# FAM50A (Protein FAM50A), Homo sapiens [Q14320] (entries 1 to 244 of 733)

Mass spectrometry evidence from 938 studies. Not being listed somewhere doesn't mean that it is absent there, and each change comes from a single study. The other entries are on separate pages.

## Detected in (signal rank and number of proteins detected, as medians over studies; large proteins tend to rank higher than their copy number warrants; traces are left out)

- BLM cells [no. 480 of 7700 (1 study)]
- AGS cells [no. 420 of 5300 (3 studies, 360 to 1700)]
- A1847 cells [no. 400 of 4400 (1 study)]
- SNU-C5 cells (Homo sapiens with Escherichia coli) [no. 600 of 9100 (1 study)]
- MCF7 and T47D cells [no. 550 of 7400 (1 study)]
- SNU-C5 cells [no. 600 of 8000 (1 study)]
- SK-MEL-147 cells [no. 620 of 8000 (1 study)]
- Merkel cell carcinoma xenograft tumor (Homo sapiens with Mus musculus) [no. 760 of 11000 (1 study)]
- osteosarcoma cells [no. 620 of 7100 (1 study)]
- OMM2.5 cells [no. 430 of 3400 (1 study)]
- BT-549 cells [no. 600 of 5900 (4 studies, 410 to 740)]
- KM12L4a cells [no. 590 of 5600 (1 study)]
- HK-2 cells (Homo sapiens with Severe acute respiratory syndrome coronavirus 2) [no. 520 of 4300 (1 study)]
- MDA-MB-436 cells [no. 320 of 1600 (1 study)]
- MD55A3 cells [no. 700 of 7700 (1 study)]
- OECM-1 cells [no. 740 of 6700 (1 study)]
- MDA-MB-468 cells [no. 740 of 6200 (4 studies, 370 to 1000)]
- MFM223 and MDA-MB-231 cells [no. 830 of 6900 (1 study)]
- mammary epithelial and breast cancer cell lines [no. 660 of 4300 (1 study)]
- OVCAR-8 cells [no. 780 of 6000 (3 studies, 650 to 1800)]
- LX-2 cells [no. 860 of 7300 (2 studies, 790 to 940)]
- GAMG cells [no. 840 of 7000 (2 studies, 730 to 960)]
- Huh7 xenograft tumor (Homo sapiens with Mus musculus) [no. 680 of 4400 (1 study)]
- EBC-1 cells [no. 730 of 5000 (2 studies, 500 to 950)]
- AC16 cells (Homo sapiens with Severe acute respiratory syndrome coronavirus 2) [no. 680 of 4400 (1 study)]
- OV81.2 cells [no. 880 of 7200 (1 study)]
- SaOS-2 cells [no. 770 of 5400 (2 studies, 650 to 890)]
- HEK293T cells (Homo sapiens with Severe acute respiratory syndrome coronavirus 2) [no. 770 of 5200 (1 study)]
- KM12C cells [no. 890 of 6800 (1 study)]
- osteoblasts [no. 910 of 7100 (1 study)]
- 293T cells (Homo sapiens with Severe acute respiratory syndrome coronavirus 2) [no. 950 of 7600 (1 study)]
- glioma stem cells [no. 940 of 7000 (3 studies, 690 to 2300)]
- BEAS-2B cells [no. 810 of 5100 (2 studies, 800 to 810)]
- MDA-MB-231-LM2 cells [no. 840 of 5600 (1 study)]
- HEK293 Flp-In cells [no. 1000 of 8400 (1 study)]
- hESC-derived organoids [no. 960 of 7200 (1 study)]
- NCI-H1975 cells [no. 850 of 5500 (2 studies, 560 to 1100)]
- SK-MEL-28 cells [no. 1200 of 11000 (1 study)]
- 1321N1 cells [no. 1200 of 11000 (1 study)]
- bone marrow mesenchymal stem cells [no. 970 of 7100 (1 study)]
- A549 cells (Homo sapiens with Simian adenovirus Y25 with Severe acute respiratory syndrome coronavirus 2) [no. 930 of 6400 (1 study)]
- SNU-423 cells [no. 950 of 6600 (1 study)]
- AC16 cells [no. 950 of 6500 (2 studies, 720 to 1200)]
- HFFF-TERT fibroblasts (Homo sapiens with Human betaherpesvirus 5) [no. 1000 of 7000 (2 studies, 760 to 1300)]
- A549-ACE2 cells (Homo sapiens with Severe acute respiratory syndrome-related coronavirus) [no. 920 of 5700 (1 study)]
- glioblastoma stem cells [no. 720 of 3400 (1 study)]
- LM2 cells [no. 1100 of 7400 (1 study)]
- RD cells (Homo sapiens with Enterovirus A71) [no. 630 of 2600 (1 study)]
- MEL202 R625G-DEG cells [no. 1100 of 7900 (1 study)]
- Huh7 cells (Homo sapiens with Severe acute respiratory syndrome coronavirus 2) [no. 960 of 5900 (2 studies, 400 to 1500)]
- KM12SM cells [no. 1000 of 6700 (1 study)]
- pericytes (Homo sapiens with Severe acute respiratory syndrome coronavirus 2) [no. 1000 of 6500 (1 study)]
- A549-ACE2 cells (Homo sapiens with Severe acute respiratory syndrome coronavirus 2) [no. 960 of 5700 (3 studies, 900 to 1000)]
- Panc-1 cells [no. 990 of 5900 (7 studies, 440 to 2100)]
- UM-UC-3 cells [no. 930 of 5200 (1 study)]
- pericytes (Homo sapiens with Human immunodeficiency virus 1 with Severe acute respiratory syndrome coronavirus 2) [no. 1000 of 6500 (1 study)]
- LM3 cells [no. 950 of 5300 (1 study)]
- PANC-1 and stellate cell co-culture [no. 610 of 2200 (1 study)]
- A549-ACE2 cells [no. 990 of 5700 (3 studies, 910 to 1000)]
- 293T cells [no. 960 of 5400 (2 studies, 940 to 990)]
- differentiated neural progenitor cells [no. 1000 of 5900 (1 study)]
- stem cell-derived islets [no. 900 of 4700 (1 study)]
- giant cell tumor of bone cells [no. 1100 of 7000 (1 study)]
- mammary xenograft tumor (Homo sapiens with Mus musculus) [no. 1200 of 8100 (1 study)]
- HAP1 cells [no. 1100 of 7100 (11 studies, middle half 990 to 1600)]
- T24 cells [no. 1000 of 5700 (3 studies, 1000 to 1300)]
- LNCaP AI cells [no. 1100 of 6700 (1 study)]
- PNT1A cells [no. 1000 of 5300 (1 study)]
- ACH-3P cells [no. 720 of 2600 (1 study)]
- MDA-MB-415 cells [no. 910 of 4000 (1 study)]
- BeWo b30 cells [no. 910 of 4000 (1 study)]
- fibroblasts (Homo sapiens with Murine respirovirus) [no. 1200 of 7300 (1 study)]
- NCI-H1568 cells [no. 1200 of 7200 (1 study)]
- LS180 cells [no. 1500 of 11000 (1 study)]
- COR-L24 cells [no. 1300 of 8500 (1 study)]
- H226 cells [no. 820 of 3100 (1 study)]
- skin-derived mast cells [no. 940 of 4100 (1 study)]
- iPSC-derived myoblasts [no. 1100 of 5700 (1 study)]
- Flp-In 293 cells [no. 1300 of 7700 (1 study)]
- SNU-387 cells [no. 1200 of 6300 (2 studies, 1100 to 1300)]
- GSC456 glioblastoma stem cells [no. 1300 of 7000 (1 study)]
- OCI cells [no. 810 of 2900 (1 study)]
- CHME3 cells [no. 930 of 3800 (1 study)]
- HEK293T cells [no. 1100 of 5200 (47 studies, middle half 740 to 1500)]
- NCI-H929 cells [no. 1400 of 8500 (1 study)]
- AMO-1 cells [no. 970 of 3900 (2 studies, 620 to 1300)]
- MIA PaCa-2 cells [no. 1200 of 5600 (10 studies, middle half 990 to 1500)]
- lung microvascular endothelial cells [no. 1100 of 4600 (1 study)]
- Ishikawa cells [no. 1200 of 5400 (2 studies, 590 to 1700)]
- OPM-2 cells [no. 1400 of 8100 (1 study)]
- VL-17A cells [no. 1200 of 6100 (1 study)]
- SCaBER cells [no. 1200 of 5400 (1 study)]
- A549 cells (Homo sapiens with Severe acute respiratory syndrome coronavirus 2) [no. 1000 of 4100 (4 studies, 890 to 1400)]
- MDA-MB-231 cells [no. 1100 of 4700 (35 studies, middle half 990 to 1300)]
- epithelial cells [no. 880 of 2900 (1 study)]
- kidney organoids [no. 970 of 3500 (1 study)]
- Expi293F cells [no. 960 of 3400 (1 study)]
- RC-K8 cells [no. 1500 of 7800 (1 study)]
- pancreatic cancer cells [no. 1400 of 7000 (2 studies, 1200 to 1600)]
- cultured cancer cells [no. 1500 of 8300 (1 study)]
- A549 cells (Homo sapiens with Influenza A virus) [no. 1400 of 7100 (4 studies, 1300 to 1700)]
- OE33 cells [no. 1100 of 4600 (2 studies, 840 to 1400)]
- A549 cells [no. 1300 of 6400 (25 studies, middle half 1100 to 1500)]
- Hep3B2.1-7 cells [no. 1400 of 6600 (1 study)]
- SW620 cells [no. 1400 of 6700 (4 studies, 960 to 1600)]
- HUVEC-CS cells [no. 1300 of 5900 (1 study)]
- U2OS cells [no. 1400 of 6400 (15 studies, middle half 1300 to 1800)]
- U1 cells (Homo sapiens with Human immunodeficiency virus 1) [no. 1400 of 6400 (1 study)]
- TIG-3 cells [no. 1400 of 6700 (1 study)]
- patient-derived glioblastoma cells [no. 1100 of 4100 (1 study)]
- Caco-2 cells [no. 1300 of 5700 (4 studies, 1200 to 3700)]
- PC-3 cells [no. 1400 of 6600 (8 studies, middle half 1300 to 2500)]
- U937 cells [no. 1300 of 5400 (6 studies, 810 to 1600)]
- HPNE cells [no. 1200 of 4900 (1 study)]
- C-28/I2 cells [no. 1100 of 3800 (1 study)]
- bladder cancer cell lines [no. 1200 of 4900 (1 study)]
- HEK293 cells [no. 1400 of 6000 (45 studies, middle half 1000 to 1600)]
- Ewing sarcoma cells [no. 1500 of 7300 (1 study)]
- OVCAR-3 cells [no. 1500 of 7300 (3 studies, 700 to 3100)]
- HMEC-1 cells [no. 1000 of 3300 (1 study)]
- OCI-Ly1 cells [no. 1600 of 7900 (1 study)]
- K029A cells [no. 1400 of 6600 (1 study)]
- H1975 cells [no. 980 of 3000 (1 study)]
- 451Lu cells [no. 1100 of 4000 (1 study)]
- HK-2 cells [no. 1200 of 4600 (2 studies, 1000 to 1400)]
- LS1034 cells [no. 1600 of 7900 (1 study)]
- SW1990 cells [no. 1500 of 7000 (1 study)]
- U251 cells [no. 1500 of 6600 (2 studies, 1300 to 1600)]
- HFFF-TERT fibroblasts (Homo sapiens with Vaccinia virus) [no. 1500 of 6900 (2 studies, 1100 to 1900)]
- iPSC-derived neuronal cells [no. 1600 of 7600 (1 study)]
- SCC61 cells [no. 1000 of 3300 (1 study)]
- SF188 cells [no. 970 of 2800 (1 study)]
- HPAF-II cells [no. 1100 of 3800 (2 studies, 1100 to 1200)]
- HFFF-TERT fibroblasts [no. 1500 of 6900 (2 studies, 1100 to 2000)]
- BJ-5ta cells [no. 1500 of 6400 (1 study)]
- SW480 cells [no. 1600 of 6900 (7 studies, 610 to 1800)]
- SK-MEL-239 cells [no. 1300 of 4700 (1 study)]
- PSN1 cells [no. 1800 of 8900 (1 study)]
- Caco-2 cells (Homo sapiens with Severe acute respiratory syndrome coronavirus 2) [no. 1400 of 5100 (4 studies, 1100 to 1800)]
- LPS141 cells [no. 1600 of 6600 (1 study)]
- colorectal cancer organoids [no. 1500 of 6200 (3 studies, 860 to 1800)]
- SK-N-SH cells (Homo sapiens with Severe acute respiratory syndrome coronavirus 2) [no. 1300 of 4600 (1 study)]
- pericytes [no. 1600 of 6500 (1 study)]
- SK-BR-3 cells [no. 1400 of 5600 (3 studies, 1400 to 1800)]
- Calu-3 cells (Homo sapiens with Severe acute respiratory syndrome coronavirus 2) [no. 1700 of 7400 (4 studies, 970 to 2000)]
- U-87 MG cells [no. 1400 of 5200 (4 studies, 960 to 1800)]
- SUM159PT cells [no. 1500 of 5600 (5 studies, 940 to 2000)]
- HT-29 cells [no. 1700 of 7100 (6 studies, 1000 to 2600)]
- SK-N-BE(2)-C cells [no. 1400 of 4700 (1 study)]
- cervical squamous cell carcinoma cells [no. 1600 of 6300 (1 study)]
- renal proximal tubular epithelial cells (Homo sapiens with BK polyomavirus) [no. 1700 of 7500 (1 study)]
- MRC-5 cells [no. 1400 of 4700 (2 studies, 1000 to 1700)]
- pancreatic stellate cells [no. 1300 of 4200 (1 study)]
- Huh7 cells [no. 1700 of 7300 (10 studies, middle half 1500 to 2500)]
- renal proximal tubular epithelial cells [no. 1800 of 7500 (1 study)]
- SK-HEP-1 cells [no. 1200 of 3600 (1 study)]
- H441 cells [no. 1800 of 7600 (3 studies, 1600 to 2400)]
- NCI-H1650 cells [no. 1200 of 3300 (1 study)]
- lymphoma cell lines [no. 2000 of 9100 (1 study)]
- A431 cells [no. 1800 of 8000 (2 studies, 1300 to 2400)]
- Flp-In T-REx 293 cells [no. 1900 of 8300 (1 study)]
- Huh1 cells [no. 1600 of 5900 (2 studies, 1200 to 2000)]
- Calu-3 cells [no. 1800 of 7400 (2 studies, 1700 to 1900)]
- LNCaP-abl cells [no. 900 of 1900 (1 study)]
- NALM-6 cells [no. 1900 of 8100 (1 study)]
- MRC-5 cells (Homo sapiens with Simian adenovirus Y25 with Severe acute respiratory syndrome coronavirus 2) [no. 1600 of 5900 (1 study)]
- OMM2.3 cells [no. 1200 of 3300 (1 study)]
- SU.86.86 cells [no. 1900 of 7900 (1 study)]
- HCC1937 cells [no. 1300 of 4100 (1 study)]
- trophoblast stem cells [no. 1500 of 5200 (2 studies, 1300 to 1700)]
- fibroblasts (Homo sapiens with human cytomegalovirus) [no. 1700 of 6600 (1 study)]
- SU-DIPGXIII cells [no. 1100 of 2600 (1 study)]
- embryoid bodies [no. 1800 of 7200 (1 study)]
- ARPE-19 cells [no. 1700 of 6600 (2 studies, 1600 to 1900)]
- coronary artery endothelial cells [no. 1500 of 4700 (3 studies, 1300 to 2500)]
- HUVEC [no. 1700 of 6300 (6 studies, 1100 to 2800)]
- urothelial tumoroids [no. 1300 of 3800 (1 study)]
- DAOY cells [no. 1700 of 5900 (2 studies, 1400 to 1900)]
- BE(2)-C cells [no. 1600 of 5400 (2 studies, 1200 to 2000)]
- H460 cells [no. 1500 of 4800 (2 studies, 950 to 2000)]
- T47D cells [no. 1400 of 4300 (8 studies, middle half 1300 to 1500)]
- H4 neuroglioma cells [no. 1300 of 3500 (1 study)]
- melanoma [no. 1900 of 7400 (2 studies, 1000 to 2700)]
- HMC3 cells [no. 2000 of 8200 (1 study)]
- hTERT RPE-1 cells [no. 1800 of 7100 (3 studies, 1700 to 2000)]
- MNT-1 cells [no. 1600 of 5800 (2 studies, 880 to 2400)]
- BT-474 cells [no. 1700 of 5800 (4 studies, 790 to 2100)]
- MOLT-4 cells [no. 1700 of 6100 (1 study)]
- neural progenitor cells [no. 1900 of 7300 (3 studies, 1400 to 2400)]
- K562 cells [no. 1700 of 6100 (21 studies, middle half 1500 to 2100)]
- cholangiocytes [no. 1900 of 7500 (1 study)]
- EA.hy926 cells [no. 1900 of 7900 (2 studies, 1500 to 2400)]
- LN-18 cells [no. 1000 of 2300 (1 study)]
- Panc 10.05 cells [no. 1600 of 5500 (1 study)]
- Jurkat cells [no. 1800 of 6300 (16 studies, middle half 1600 to 2000)]
- luminal progenitor cells [no. 1700 of 5800 (1 study)]
- dermal microvascular endothelial cells [no. 1800 of 6700 (2 studies, 1700 to 1900)]
- WaGa cells (Homo sapiens with Merkel cell polyomavirus) [no. 1400 of 4200 (1 study)]
- MM.1S cells [no. 1700 of 5600 (8 studies, middle half 1200 to 1800)]
- PL-21 cells [no. 1700 of 5700 (1 study)]
- KYSE-270 cells [no. 2000 of 8300 (1 study)]
- stem cell-derived cerebral organoids [no. 1700 of 5600 (1 study)]
- kidney tubular epithelial cells [no. 2200 of 9200 (1 study)]
- pancreatic cancer cell lines [no. 1300 of 3500 (1 study)]
- A549-hACE2 cells (Homo sapiens with Severe acute respiratory syndrome coronavirus 2) [no. 1900 of 6700 (1 study)]
- A375R cells [no. 1700 of 5600 (1 study)]
- H1299 cells [no. 1900 of 7300 (3 studies, 1800 to 2500)]
- A549-hACE2 cells [no. 1900 of 6700 (1 study)]
- Huh7 cells (Homo sapiens with SARS coronavirus) [no. 1800 of 6500 (1 study)]
- ERα-CALUX cells [no. 1600 of 4700 (1 study)]
- low-grade serous ovarian carcinoma cell lines [no. 1700 of 5500 (1 study)]
- NCM460 cells [no. 840 of 1300 (1 study)]
- T-REx-293 cells [no. 1900 of 7100 (2 studies, 1800 to 2100)]
- pheochromocytoma cells [no. 1400 of 3600 (1 study)]
- MCF-7 cells [no. 1600 of 4800 (26 studies, middle half 1300 to 1900)]
- VCaP cells [no. 1800 of 6300 (2 studies, 1500 to 2100)]
- imBMEP-A cells [no. 1400 of 3500 (1 study)]
- RKO cells [no. 1700 of 5600 (8 studies, middle half 1500 to 2100)]
- MelJuSo cells [no. 1600 of 5000 (2 studies, 1600 to 1700)]
- BxPC-3 cells [no. 1300 of 3300 (3 studies, 1000 to 1400)]
- foreskin fibroblasts [no. 1600 of 4900 (2 studies, 1600 to 1700)]
- BT-20 cells [no. 1800 of 6000 (2 studies)]
- IMR-90 cells [no. 2000 of 7500 (1 study)]
- DLD-1 cells [no. 1600 of 4600 (7 studies, 1400 to 2500)]
- Ramos cells [no. 1700 of 5400 (4 studies, 1600 to 2600)]
- neuroblastoma cells [no. 1400 of 3800 (1 study)]
- PeTa cells [no. 1400 of 3700 (1 study)]
- breast [no. 1800 of 5900 (1 study)]
- HCCLM3 cells [no. 1800 of 5800 (1 study)]
- OKF6/TERT1 cells [no. 1500 of 4100 (1 study)]
- HT-1080 cells [no. 1900 of 6600 (4 studies, 1100 to 2900)]
- NB4 cells [no. 1700 of 4900 (2 studies, 1300 to 2000)]
- prostate cancer cells [no. 2200 of 8400 (2 studies, 1600 to 2700)]
- gastric cancer cell lines [no. 2100 of 7500 (1 study)]
- activated CD4+ T cells [no. 1400 of 3400 (1 study)]
- glioblastoma cells [no. 2000 of 6800 (4 studies, 830 to 4300)]
- HCA2 fibroblasts [no. 1100 of 2000 (1 study)]
- SKM-1 cells [no. 1900 of 6000 (1 study)]
- ovarian clear cell carcinoma cells [no. 1900 of 6100 (1 study)]
- NB1 cells [no. 2200 of 8300 (2 studies, 2100 to 2300)]
- iPSC-derived cardiomyocytes [no. 1900 of 6100 (6 studies, 1300 to 3700)]
- 22Rv1 cells [no. 1700 of 5100 (9 studies, middle half 1300 to 1900)]
- SH-SY5Y cells [no. 2100 of 7500 (12 studies, middle half 2100 to 2700)]
- umbilical vein endothelial cells [no. 1800 of 5600 (4 studies, 1100 to 2300)]